# H16_A0289 (ABC-type transporter, periplasmic component: HAAT family) in Cupriavidus necator [Q0KEY1]

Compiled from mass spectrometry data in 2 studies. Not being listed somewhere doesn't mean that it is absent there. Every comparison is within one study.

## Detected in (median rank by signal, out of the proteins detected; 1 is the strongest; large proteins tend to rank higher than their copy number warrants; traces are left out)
- cultured cells [no. 500 of 3100 (2 studies, 170 to 840)]

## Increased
- Cupriavidus necator H16 strain 2071 autotrophic cultures; 5% CO2 vs 0.05% CO2: 1.8× (n=3)

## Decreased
- Cupriavidus necator H16 cells from substrate-limited chemostats; dilution rate 0.25 per h vs 0.05 per h, both formate-limited: 3× (n=4)